**LOC100804496 (AB hydrolase-1 domain-containing protein), Glycine max [I1JR88]**

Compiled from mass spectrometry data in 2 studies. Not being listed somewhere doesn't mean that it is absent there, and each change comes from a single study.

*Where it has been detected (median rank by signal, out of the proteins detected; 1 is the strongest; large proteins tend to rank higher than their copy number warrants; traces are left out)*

miso (microbial community with Glycine max) | no. 430 of 1200 (1 study)
tofu | no. 800 of 1300 (1 study)
root | no. 3000 of 5500 (1 study)